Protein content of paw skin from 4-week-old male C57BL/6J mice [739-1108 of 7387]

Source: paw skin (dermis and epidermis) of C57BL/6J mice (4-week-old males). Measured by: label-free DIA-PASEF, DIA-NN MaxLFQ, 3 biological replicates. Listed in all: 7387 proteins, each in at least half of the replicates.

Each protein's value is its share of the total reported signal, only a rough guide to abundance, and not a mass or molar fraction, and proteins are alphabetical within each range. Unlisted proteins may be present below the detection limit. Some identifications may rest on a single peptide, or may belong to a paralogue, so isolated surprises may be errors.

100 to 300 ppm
Gene,Name
Aars1,"Alanine--tRNA ligase, cytoplasmic"
Abce1,ATP-binding cassette sub-family E member 1
Acadl,"Long-chain specific acyl-CoA dehydrogenase, mitochondrial"
Acadvl,"Very long-chain specific acyl-CoA dehydrogenase, mitochondrial"
Acat2,"Acetyl-CoA acetyltransferase, cytosolic"
Aco1,Cytoplasmic aconitate hydratase
Acot1/Acot2/Acot4/…,Acyl-coenzyme A thioesterase 1
Acot9,"Acyl-coenzyme A thioesterase 9, mitochondrial"
Acsl1,Long-chain-fatty-acid--CoA ligase 1
Add1,Alpha-adducin
Adss2,Adenylosuccinate synthetase isozyme 2
Ahsa1,Activator of 90 kDa heat shock protein ATPase homolog 1
Aimp1,Aminoacyl tRNA synthase complex-interacting multifunctional protein 1
Aldh18a1,Delta-1-pyrroline-5-carboxylate synthase
Aldh6a1,"Methylmalonate-semialdehyde/malonate-semialdehyde dehydrogenase [acylating], mitochondrial"
Alyref,THO complex subunit 4
Ank3,Ankyrin-3
Anp32e,Acidic leucine-rich nuclear phosphoprotein 32 family member E
Anpep,Aminopeptidase N
Anxa11,Annexin A11
Aox3/Aox4/Xdh,Aldehyde oxidase 3
Ap1b1/Ap2b1,AP-1 complex subunit beta-1
Ap2a1/Ap2a2,AP-2 complex subunit alpha-1
Ap2b1,AP-2 complex subunit beta
Ap2m1,AP-2 complex subunit mu
Api5,Apoptosis inhibitor 5
Apoa4,Apolipoprotein A-IV
Aprt,Adenine phosphoribosyltransferase
Arf6,ADP-ribosylation factor 6
Arg1,Arginase-1
Arhgap1,Rho GTPase-activating protein 1
Arl6ip5,PRA1 family protein 3
Arl8b,ADP-ribosylation factor-like protein 8B
Arpc1b,Actin-related protein 2/3 complex subunit 1B
Arpc3,Actin-related protein 2/3 complex subunit 3
Atic,Bifunctional purine biosynthesis protein ATIC
Atp2a1/Atp2a2,Sarcoplasmic/endoplasmic reticulum calcium ATPase 1
Atp2a3,Sarcoplasmic/endoplasmic reticulum calcium ATPase 3
Atp2b4,Plasma membrane calcium-transporting ATPase 4
Atp5f1e,"ATP synthase F(1) complex subunit epsilon, mitochondrial"
Atp5mf,"ATP synthase F(0) complex subunit f, mitochondrial"
Atp5mg,"ATP synthase F(0) complex subunit g, mitochondrial"
Atp5pd,"ATP synthase peripheral stalk subunit d, mitochondrial"
Atp6v0d1,V-type proton ATPase subunit d 1
B2m,Beta-2-microglobulin
Baz2a,Bromodomain adjacent to zinc finger domain protein 2A
Bcat2,"Branched-chain-amino-acid aminotransferase, mitochondrial"
Blvra,Biliverdin reductase A
Blvrb,Flavin reductase (NADPH)
Bsg,Basigin
Bzw1,eIF5-mimic protein 2
Capn2,Calpain-2 catalytic subunit
Capns2,Calpain small subunit 2
Casp14,Caspase-14
Cast,Calpastatin
Cavin3,Caveolae-associated protein 3
Cbr1,Carbonyl reductase [NADPH] 1
Cbr3,Carbonyl reductase [NADPH] 3
Cd109,CD109 antigen
Cdc37,Hsp90 co-chaperone Cdc37
Cdc42/Rac1/Rac2/…,Cell division control protein 42 homolog
Chmp2a,Charged multivesicular body protein 2a
Cirbp,Cold-inducible RNA-binding protein
Clec3b,Tetranectin
Clta,Clathrin light chain A
Cltb,Clathrin light chain B
Clu,Clusterin
Col12a1,Collagen alpha-1(XII) chain
Comt,Catechol O-methyltransferase
Copb1,Coatomer subunit beta
Cope,Coatomer subunit epsilon
Copg1,Coatomer subunit gamma-1
Coro1b,Coronin-1B
Coro1c,Coronin-1C
Cox5a,"Cytochrome c oxidase subunit 5A, mitochondrial"
Cox5b,"Cytochrome c oxidase subunit 5B, mitochondrial"
Csnk2a2,Casein kinase II subunit alpha'
Cst3,Cystatin-C
Ctsz,Cathepsin Z
Cyb5a,Cytochrome b5
Cyb5b,Cytochrome b5 type B
Cyfip1,Cytoplasmic FMR1-interacting protein 1
Dab2,Disabled homolog 2
Dbi,Acyl-CoA-binding protein
Dbnl,Drebrin-like protein
Dctn1,Dynactin subunit 1
Dctn2,Dynactin subunit 2
Ddb1,DNA damage-binding protein 1
Ddx1,ATP-dependent RNA helicase DDX1
Ddx21,Nucleolar RNA helicase 2
Ddx39b,Spliceosome RNA helicase Ddx39b
Ddx6,Probable ATP-dependent RNA helicase DDX6
Degs1,Sphingolipid delta(4)-desaturase DES1
Dhcr24,Delta(24)-sterol reductase
Dhcr7,7-dehydrocholesterol reductase
Dhrs1,Dehydrogenase/reductase SDR family member 1
Dhrs7,Dehydrogenase/reductase SDR family member 7
Dhx15,ATP-dependent RNA helicase DHX15
Dhx9,ATP-dependent RNA helicase A
Dlat,"Dihydrolipoyllysine-residue acetyltransferase component of pyruvate dehydrogenase complex, mitochondrial"
Dlst,"Dihydrolipoyllysine-residue succinyltransferase component of 2-oxoglutarate dehydrogenase complex, mitochondrial"
Dnaja2,DnaJ homolog subfamily A member 2
Dnm2,Dynamin-2
Dnpep,Aspartyl aminopeptidase
Dnttip2,Deoxynucleotidyltransferase terminal-interacting protein 2
Dsg3,Desmoglein-3
Dync1i2,Cytoplasmic dynein 1 intermediate chain 2
Dync1li1,Cytoplasmic dynein 1 light intermediate chain 1
Echdc1,Ethylmalonyl-CoA decarboxylase
Ecm1,Extracellular matrix protein 1
Eif2s2,Eukaryotic translation initiation factor 2 subunit 2
Eif2s3x/Eif2s3y,"Eukaryotic translation initiation factor 2 subunit 3, X-linked"
Eif3b,Eukaryotic translation initiation factor 3 subunit B
Eif3d,Eukaryotic translation initiation factor 3 subunit D
Eif3f,Eukaryotic translation initiation factor 3 subunit F
Eif3g,Eukaryotic translation initiation factor 3 subunit G
Eif3i,Eukaryotic translation initiation factor 3 subunit I
Eif3j1/Eif3j2,Eukaryotic translation initiation factor 3 subunit J-A
Eif5,Eukaryotic translation initiation factor 5
Elob,Elongin-B
Emd,Emerin
Eml2,Echinoderm microtubule-associated protein-like 2
Entpd2,Ectonucleoside triphosphate diphosphohydrolase 2
Ephx1,Epoxide hydrolase 1
Eprs1,Bifunctional glutamate/proline--tRNA ligase
Eps8l1,Epidermal growth factor receptor kinase substrate 8-like protein 1
Erlin1/Erlin2,Erlin-1
Erlin2,Erlin-2
Erp29,Endoplasmic reticulum resident protein 29
Erp44,Endoplasmic reticulum resident protein 44
Etf1,Eukaryotic peptide chain release factor subunit 1
Etfdh,"Electron transfer flavoprotein-ubiquinone oxidoreductase, mitochondrial"
Fam83b,Protein FAM83B
Fam83h,Protein FAM83H
Fbl,rRNA 2'-O-methyltransferase fibrillarin
Fetub,Fetuin-B
Fkbp3,Peptidyl-prolyl cis-trans isomerase FKBP3
Fkbp9,Peptidyl-prolyl cis-trans isomerase FKBP9
Flg2,Filaggrin-2
Flnb,Filamin-B
Fmr1/Fxr1/Fxr2,Fragile X messenger ribonucleoprotein 1
Gc,Vitamin D-binding protein
Gcat,"2-amino-3-ketobutyrate coenzyme A ligase, mitochondrial"
Gda,Guanine deaminase
Gja1,Gap junction alpha-1 protein
Glod4,Glyoxalase domain-containing protein 4
Glrx,Glutaredoxin-1
Glrx3,Glutaredoxin-3
Glul,Glutamine synthetase
Gm2a,Ganglioside GM2 activator
Gmps,GMP synthase [glutamine-hydrolyzing]
Gnai2,Guanine nucleotide-binding protein G(i) subunit alpha-2
Gnai3,Guanine nucleotide-binding protein G(i) subunit alpha-3
Got1,"Aspartate aminotransferase, cytoplasmic"
Gpd1,"Glycerol-3-phosphate dehydrogenase [NAD(+)], cytoplasmic"
Gpt,Alanine aminotransferase 1
Gpx7,Glutathione peroxidase 7
Gsdmc,Gasdermin-C
Gspt1,Eukaryotic peptide chain release factor GTP-binding subunit ERF3A
Gsta2,Glutathione S-transferase A2
Gstm2/Gstm3/Gstm4,Glutathione S-transferase Mu 2
Gstm5,Glutathione S-transferase Mu 5
Hm13,Signal peptide peptidase
Hnrnpa0,Heterogeneous nuclear ribonucleoprotein A0
Hnrnpdl,Heterogeneous nuclear ribonucleoprotein D-like
Hnrnph2,Heterogeneous nuclear ribonucleoprotein H2
Hnrnpul2,Heterogeneous nuclear ribonucleoprotein U-like protein 2
Hp,Haptoglobin
Hras/Kras/Nras,GTPase HRas
Hsd17b10,3-hydroxyacyl-CoA dehydrogenase type-2
Hsd17b4,Peroxisomal multifunctional enzyme type 2
Hsdl2,Hydroxysteroid dehydrogenase-like protein 2
Hspg2,Basement membrane-specific heparan sulfate proteoglycan core protein
Hyou1,Hypoxia up-regulated protein 1
Idi1,Isopentenyl-diphosphate Delta-isomerase 1
Igh-3,
Ilf3,Interleukin enhancer-binding factor 3
Ilk,Scaffold protein ILK
Impa1,Inositol monophosphatase 1
Itga6,Integrin alpha-6
Itgb1,Integrin beta-1
Kars1,Lysine--tRNA ligase
Khdrbs1,"KH domain-containing, RNA-binding, signal transduction-associated protein 1"
Khsrp,Far upstream element-binding protein 2
Kprp,Keratinocyte proline-rich protein
Krt19,"Keratin, type I cytoskeletal 19"
Krt4/Krt5/Krt6a/…,"Keratin, type II cytoskeletal 4"
Krt6b,"Keratin, type II cytoskeletal 6B"
Krt82,"Keratin, type II cuticular Hb2"
Krt84,"Keratin, type II cuticular Hb4"
Lad1,Ladinin-1
Lamb2,Laminin subunit beta-2
Lamb3,Laminin subunit beta-3
Lamc1,Laminin subunit gamma-1
Lancl1,Glutathione S-transferase LANCL1
Lbr,Delta(14)-sterol reductase LBR
Lgalsl,Galectin-related protein
Lman1,Protein ERGIC-53
Ltbp4,Latent-transforming growth factor beta-binding protein 4
Ly6g6c,Lymphocyte antigen 6 complex locus protein G6c
Lypd5,Ly6/PLAUR domain-containing protein 5
M6pr,Cation-dependent mannose-6-phosphate receptor
Maoa,Amine oxidase [flavin-containing] A
Map3k19,Mitogen-activated protein kinase kinase kinase 19
Mapk3,Mitogen-activated protein kinase 3
Mapre1,Microtubule-associated protein RP/EB family member 1
Mgst1,Microsomal glutathione S-transferase 1
Mif,Macrophage migration inhibitory factor
Mrc1,Macrophage mannose receptor 1
Mtarc2,Mitochondrial amidoxime reducing component 2
Mthfd1,"C-1-tetrahydrofolate synthase, cytoplasmic"
Mvp,Major vault protein
Mybbp1a,Myb-binding protein 1A
Myof,Myoferlin
Naa15,"N-alpha-acetyltransferase 15, NatA auxiliary subunit"
Naa50,N-alpha-acetyltransferase 50
Naga,Alpha-N-acetylgalactosaminidase
Nans,N-acetylneuraminate-9-phosphate synthase
Nap1l1,Nucleosome assembly protein 1-like 1
Napa,Alpha-soluble NSF attachment protein
NARS1,
Ncstn,Nicastrin
Ndufa10,"NADH dehydrogenase [ubiquinone] 1 alpha subcomplex subunit 10, mitochondrial"
Ndufa13,NADH dehydrogenase [ubiquinone] 1 alpha subcomplex subunit 13
Ndufa4,Cytochrome c oxidase subunit NDUFA4
Ndufa9,"NADH dehydrogenase [ubiquinone] 1 alpha subcomplex subunit 9, mitochondrial"
Ndufb10,NADH dehydrogenase [ubiquinone] 1 beta subcomplex subunit 10
Ndufb3,NADH dehydrogenase [ubiquinone] 1 beta subcomplex subunit 3
Ndufs1,"NADH-ubiquinone oxidoreductase 75 kDa subunit, mitochondrial"
Ndufs3,"NADH dehydrogenase [ubiquinone] iron-sulfur protein 3, mitochondrial"
Nedd4,E3 ubiquitin-protein ligase NEDD4
Nefl,Neurofilament light polypeptide
Nid1,Nidogen-1
Nop56,Nucleolar protein 56
Nop58,Nucleolar protein 58
Npepps,Puromycin-sensitive aminopeptidase
Nptn,Neuroplastin
Nrdc,Nardilysin
Nsun2,RNA cytosine C(5)-methyltransferase NSUN2
Nucb1,Nucleobindin-1
Nudc,Nuclear migration protein nudC
Nup155,Nuclear pore complex protein Nup155
Nup85,Nuclear pore complex protein Nup85
Nup93,Nuclear pore complex protein Nup93
Oat,"Ornithine aminotransferase, mitochondrial"
Ola1,Obg-like ATPase 1
P4ha2,Prolyl 4-hydroxylase subunit alpha-2
Pabpn1,Polyadenylate-binding protein 2
Paics,Bifunctional phosphoribosylaminoimidazole carboxylase/phosphoribosylaminoimidazole succinocarboxamide synthetase
Pcna,Proliferating cell nuclear antigen
Pdap1,28 kDa heat- and acid-stable phosphoprotein
Pdcd10,Programmed cell death protein 10
Pdia4,Protein disulfide-isomerase A4
Pdlim5,PDZ and LIM domain protein 5
Pgrmc1,Membrane-associated progesterone receptor component 1
Pitpna,Phosphatidylinositol transfer protein alpha isoform
Plbd1,Phospholipase B-like 1
Plcd1,"1-phosphatidylinositol 4,5-bisphosphate phosphodiesterase delta-1"
Plg,Plasminogen
Plin3,Perilipin-3
Pmm2,Phosphomannomutase 2
Ppp1r13l,RelA-associated inhibitor
Ppp3ca,Protein phosphatase 3 catalytic subunit alpha
Prg2,Bone marrow proteoglycan
Prkcsh,Glucosidase 2 subunit beta
Prmt1,Protein arginine N-methyltransferase 1
Prpf19,Pre-mRNA-processing factor 19
Prxl2a,Peroxiredoxin-like 2A
Prxl2b,Prostamide/prostaglandin F synthase
Psmc4,26S proteasome regulatory subunit 6B
Psmd1,26S proteasome non-ATPase regulatory subunit 1
Psmd14,26S proteasome non-ATPase regulatory subunit 14
Psmd2,26S proteasome non-ATPase regulatory subunit 2
Psmd6,26S proteasome non-ATPase regulatory subunit 6
Ptbp3,Polypyrimidine tract-binding protein 3
Ptpa,Serine/threonine-protein phosphatase 2A activator
Pvalb,Parvalbumin alpha
Pycard,Apoptosis-associated speck-like protein containing a CARD
Rab21,Ras-related protein Rab-21
Rab3b,Ras-related protein Rab-3B
Rad23a/Rad23b,UV excision repair protein RAD23 homolog A
Rala/Ralb,Ras-related protein Ral-A
Raly,RNA-binding protein Raly
Rbbp4/Rbbp7,Histone-binding protein RBBP4
Rbm8a,RNA-binding protein 8A
Rbx1,E3 ubiquitin-protein ligase RBX1
Rdx,Radixin
Rexo2,"Oligoribonuclease, mitochondrial"
Rnps1,RNA-binding protein with serine-rich domain 1
Rpl22l1,Ribosomal protein eL22-like 1
Rpl29,Large ribosomal subunit protein eL29
Rps17,Small ribosomal subunit protein eS17
Rps29,Small ribosomal subunit protein uS14
Rtcb,RNA-splicing ligase RtcB homolog
Ruvbl1,RuvB-like 1
S100a14,Protein S100-A14
S100a9,Protein S100-A9
Sae1,SUMO-activating enzyme subunit 1
Sarnp,SAP domain-containing ribonucleoprotein
Scp2,Sterol carrier protein 2
Scpep1,Retinoid-inducible serine carboxypeptidase
Sdha,"Succinate dehydrogenase [ubiquinone] flavoprotein subunit, mitochondrial"
Sdhb,"Succinate dehydrogenase [ubiquinone] iron-sulfur subunit, mitochondrial"
Sdr16c6,Short-chain dehydrogenase/reductase family 16C member 6
Sec22b,Vesicle-trafficking protein SEC22b
Sec61b,Protein transport protein Sec61 subunit beta
Septin2,Septin-2
Serpina3b,Serine protease inhibitor A3B
Serpina9,Serpin A9
Serpinb11,Serpin B11
Serpinb7,Serpin B7
Serpinc1,Antithrombin-III
Sf3b3,Splicing factor 3B subunit 3
Shmt2,"Serine hydroxymethyltransferase, mitochondrial"
Slc25a1,"Tricarboxylate transport protein, mitochondrial"
Slc25a11,Mitochondrial 2-oxoglutarate/malate carrier protein
Slc25a12/Slc25a13,"Electrogenic aspartate/glutamate antiporter SLC25A12, mitochondrial"
Slurp2,Secreted Ly-6/uPAR domain-containing protein 2
Snrnp70,U1 small nuclear ribonucleoprotein 70 kDa
Snrpd3,Small nuclear ribonucleoprotein Sm D3
Snrpg,Small nuclear ribonucleoprotein G
Snx1/Snx2,Sorting nexin-1
Snx2,Sorting nexin-2
Snx5,Sorting nexin-5
Sod2,"Superoxide dismutase [Mn], mitochondrial"
Sparc,SPARC
Spcs3,Signal peptidase complex subunit 3
Spon1,Spondin-1
Sprr1b,Cornifin-B
Sri,Sorcin
Srsf5,Serine/arginine-rich splicing factor 5
Stfa3,Stefin-3
Stk24/Stk26,Serine/threonine-protein kinase 24
Stmn1/Stmn2,Stathmin
Strap,Serine-threonine kinase receptor-associated protein
Stt3a,Dolichyl-diphosphooligosaccharide--protein glycosyltransferase subunit STT3A
Sub1,Activated RNA polymerase II transcriptional coactivator p15
Sucla2,"Succinate--CoA ligase [ADP-forming] subunit beta, mitochondrial"
Sult2b1,Sulfotransferase 2B1
Surf4,Surfeit locus protein 4
Tagln,Transgelin
Tars1,"Threonine--tRNA ligase 1, cytoplasmic"
Tcaf2,TRPM8 channel-associated factor 2
Thumpd1,THUMP domain-containing protein 1
Tln1,Talin-1
Tmed2,Transmembrane emp24 domain-containing protein 2
Tmem109,Voltage-gated monoatomic cation channel TMEM109
Tmod3,Tropomodulin-3
Tnnc2,"Troponin C, skeletal muscle"
Top2a/Top2b,DNA topoisomerase 2-alpha
Trex2,Three prime repair exonuclease 2
Tsn,Translin
Tuba8,Tubulin alpha-8 chain
Txndc5,Thioredoxin domain-containing protein 5
U2af2,Splicing factor U2AF 65 kDa subunit
Uba2,SUMO-activating enzyme subunit 2
Ube2m,NEDD8-conjugating enzyme Ubc12
Uchl3,Ubiquitin carboxyl-terminal hydrolase isozyme L3
Ugdh,UDP-glucose 6-dehydrogenase
Ugp2,UTP--glucose-1-phosphate uridylyltransferase
Ugt1a1/Ugt1a6/Ugt1a7,UDP-glucuronosyltransferase 1A1
Upf1,Regulator of nonsense transcripts 1
Uqcrfs1,"Cytochrome b-c1 complex subunit Rieske, mitochondrial"
Urah,5-hydroxyisourate hydrolase
Usp14,Ubiquitin carboxyl-terminal hydrolase 14
Vamp1/Vamp2/Vamp3,Vesicle-associated membrane protein 1
Vapa/Vapb,Vesicle-associated membrane protein-associated protein A
Vars1,Valine--tRNA ligase
Wfdc12,WAP four-disulfide core domain protein 12
Xdh,Xanthine dehydrogenase/oxidase